# Chlorocebus sabaeus HMGCL – 3-hydroxy-3-methylglutaryl-CoA lyase

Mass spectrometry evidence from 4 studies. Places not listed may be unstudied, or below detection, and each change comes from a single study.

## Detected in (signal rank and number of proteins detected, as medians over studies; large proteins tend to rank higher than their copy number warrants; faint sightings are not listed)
- Vero E6 cells (Chlorocebus sabaeus with Severe acute respiratory syndrome coronavirus 2)  no. 590 of 4400 (3 studies, 570 to 1600)
- Vero E6 cells  no. 1200 of 5100 (2 studies, 680 to 1800)
- COS-7 cells  no. 2400 of 7900 (1 study)